Charged multivesicular body protein 2A (Chmp2a) in Rattus norvegicus

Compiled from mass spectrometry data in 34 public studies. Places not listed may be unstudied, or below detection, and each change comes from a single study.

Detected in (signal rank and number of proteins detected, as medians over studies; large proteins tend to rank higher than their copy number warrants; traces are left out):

- glomerulus [no. 1200 of 6200 (1 study)]
- urine [no. 700 of 1900 (1 study)]
- kidney tubules [no. 1300 of 5900 (1 study)]
- oligodendrocyte precursor cells [no. 1100 of 3400 (1 study)]
- cultured neuronal cells [no. 1600 of 6300 (1 study)]
- NR8383 cells [no. 1800 of 6000 (1 study)]
- INS-1E cells [no. 2400 of 10000 (1 study)]
- INS-1 cells [no. 1700 of 5000 (1 study)]
- medial prefrontal cortex [no. 1700 of 4500 (1 study)]
- heart [no. 1700 of 4600 (3 studies, 1700 to 2600)]
- nucleus accumbens [no. 2400 of 5900 (2 studies, 2300 to 2400)]
- bone marrow mesenchymal stromal cells [no. 2800 of 7300 (1 study)]
- trigeminal ganglion [no. 2300 of 4800 (1 study)]
- heart left ventricle [no. 2000 of 3400 (1 study)]
- hippocampus [no. 2600 of 5600 (5 studies, 1900 to 3200)]
- PC12 cells [no. 2200 of 3900 (1 study)]
- cortical neurons [no. 2400 of 4700 (1 study)]
- right ventricle [no. 2600 of 5300 (1 study)]
- left ventricle [no. 2700 of 5400 (1 study)]
- neurointermediate lobe of pituitary [no. 3300 of 7400 (2 studies, 2400 to 4100)]
- left atrium [no. 2900 of 5600 (1 study)]
- right atrium [no. 3000 of 5700 (1 study)]
- cardiomyocytes [no. 2700 of 4700 (2 studies, 2500 to 2800)]
- medial amygdala [no. 2700 of 4500 (1 study)]
- R28 cells [no. 2700 of 4200 (1 study)]
- cerebellum molecular layer [no. 3100 of 5100 (1 study)]
- lung [no. 3900 of 7600 (2 studies, 3400 to 4300)]
- cerebellar white matter [no. 3100 of 4900 (1 study)]
- frontal cortex [no. 3700 of 6700 (1 study)]

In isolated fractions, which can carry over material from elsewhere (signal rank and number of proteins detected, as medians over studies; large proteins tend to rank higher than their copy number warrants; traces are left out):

- INS-1E cells, cytoplasm [no. 1500 of 6800 (1 study)]

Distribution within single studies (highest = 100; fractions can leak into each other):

- fractions of INS-1E cells: cytoplasm 100, whole 45, nucleus 11, membranes 6

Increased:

- 7-day myotubes vs undifferentiated myoblasts, in membrane-enriched fraction of rat L6 myoblast cell line differentiated into myotubes: 1.5-fold (n=3)

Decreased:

- 3D spheroid culture vs 2D monolayer culture, in primary cells from DMBA-induced mammary tumours of female Wistar rats, expanded in culture: 1.9-fold (n=5)

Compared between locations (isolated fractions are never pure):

- cytoplasm vs total lysate, in Rattus norvegicus INS-1E cells: 1.6-fold higher (n=3)
- membrane fraction vs total lysate, in Rattus norvegicus INS-1E cells: 8.6-fold lower (n=3)
- nucleus vs total lysate, in Rattus norvegicus INS-1E cells: 4.4-fold lower (n=3)